Title: ydgH, Putative membrane protein YdgH, Bacillus subtilis

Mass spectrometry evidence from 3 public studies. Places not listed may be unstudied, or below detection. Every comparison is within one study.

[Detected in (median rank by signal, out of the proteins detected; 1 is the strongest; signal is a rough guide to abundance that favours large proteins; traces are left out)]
• cultured cells — #760 of 1800 (3 studies, 570 to 1200)

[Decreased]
• Bacillus subtilis PY79 cells with clean deletion of rsbRA-rsbS and all other stressosome components; 3% ethanol (60 min) vs untreated, in stressosome deletion strain: 2.2-fold (n=3)
• Bacillus subtilis PY79 cells with stop codons in rsbRA and rsbS and deletion of other stressosome components; 3% ethanol (60 min) vs untreated, in rsbRA/rsbS stop-codon strain: 2.2-fold (n=3)